== KARS1 (Lysine--tRNA ligase) in Sus scrofa ==

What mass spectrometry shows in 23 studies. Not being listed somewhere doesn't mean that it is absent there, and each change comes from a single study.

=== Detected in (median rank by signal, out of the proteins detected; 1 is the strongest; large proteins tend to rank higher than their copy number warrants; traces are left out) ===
pancreatic ductal organoids; no. 460 of 8300 (1 study)
anterior pituitary cells; no. 470 of 6400 (1 study)
liver; no. 680 of 5600 (1 study)
pituitary gland; no. 730 of 6400 (1 study)
pancreas; no. 740 of 6500 (2 studies, 680 to 800)
IPEC-J2 cells (Sus scrofa with Salmonella enterica); no. 430 of 2100 (1 study)
IPEC-J2 cells; no. 450 of 2000 (1 study)
jejunum (Sus scrofa domesticus with Porcine epidemic diarrhea virus); no. 410 of 1300 (1 study)
granulosa cells; no. 650 of 3100 (1 study)
endometrium; no. 970 of 5100 (1 study)
airway leukocytes; no. 680 of 2400 (1 study)
jejunum; no. 520 of 1300 (1 study)
lung upper lobe; no. 810 of 2900 (1 study)
lung lower lobe; no. 880 of 3200 (1 study)
oocytes; no. 640 of 1700 (1 study)
small intestine submucosa; no. 620 of 1300 (1 study)
kidney; no. 990 of 3300 (1 study)
lung; no. 1100 of 4200 (2 studies, 880 to 1400)
skeletal muscle; no. 980 of 3000 (1 study)
longissimus dorsi muscle; no. 1300 of 5100 (1 study)
lung; no. 1400 of 4600 (1 study)
cerebral cortex; no. 1500 of 4600 (1 study)
caudate nucleus; no. 1700 of 5100 (1 study)
heart left ventricle; no. 1500 of 3500 (1 study)
breast; no. 1300 of 2200 (1 study)
heart; no. 1400 of 2400 (1 study)